== WDFY3 WD repeat and FYVE domain containing 3, Sus scrofa ==

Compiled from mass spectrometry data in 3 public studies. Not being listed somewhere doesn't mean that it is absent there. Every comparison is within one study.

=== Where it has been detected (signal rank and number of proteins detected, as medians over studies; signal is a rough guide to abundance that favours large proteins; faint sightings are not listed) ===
• caudate nucleus — #2200 of 5100 (1 study)
• proximal colon — #2000 of 3500 (1 study)
• cerebral cortex — #2600 of 4600 (1 study)
• anterior pituitary cells — #3700 of 6400 (1 study)